== Staphylococcus aureus rpsF (Small ribosomal subunit protein bS6) ==

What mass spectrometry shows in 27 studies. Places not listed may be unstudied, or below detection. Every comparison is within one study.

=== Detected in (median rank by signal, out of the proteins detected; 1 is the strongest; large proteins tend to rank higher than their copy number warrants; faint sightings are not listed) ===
* cultured cells  #74 of 1300 (22 studies, middle half 44 to 120)

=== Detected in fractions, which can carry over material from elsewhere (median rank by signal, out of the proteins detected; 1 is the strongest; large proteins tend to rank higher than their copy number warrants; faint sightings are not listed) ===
* cultured cells, cell surface  #64 of 560 (3 studies, 34 to 75)
* cultured cells, cytoplasm  #78 of 730 (1 study)
* cultured cells, culture medium  #110 of 590 (3 studies, 67 to 130)

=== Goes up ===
* nanopillar surface NW-850-5 vs smooth titanium control surface — Staphylococcus aureus Newman cells recovered from titanium discs after 24 h — 2.9× (n=3)
* monensin-resistant mutant 4 vs susceptible parent strain — Staphylococcus aureus USA300 JE2 strains grown in Mueller-Hinton broth — 1.3× (n=2)

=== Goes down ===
* sorafenib (1.5 µM) vs DMSO — culture supernatant of Staphylococcus aureus NCTC 8325 cells — 2.4× (n=4)
* A549 cell infection environment vs TSB medium — ciprofloxacin-resistant Staphylococcus aureus (strain NCTC 8325 background) — 2.4× (n=3)
* A549 cell infection environment vs TSB medium — ciprofloxacin-sensitive Staphylococcus aureus (strain NCTC 8325 background) — 2.4× (n=3)
* cefazolin (16 µg/mL) vs untreated — Staphylococcus aureus USA300 JE2 cultures in BHI broth — 2.5× (n=3)
* growth on bovine serum vs growth on BHI — Staphylococcus aureus JE2 (MRSA) cultures grown on agar — 2.4× (n=5)
* growth in milk vs growth on BHI — Staphylococcus aureus JE2 (MRSA) cultures grown on agar — 8.3× (n=5)
* growth in milk vs growth on bovine serum — Staphylococcus aureus JE2 (MRSA) cultures grown on agar — 3.2× (n=5)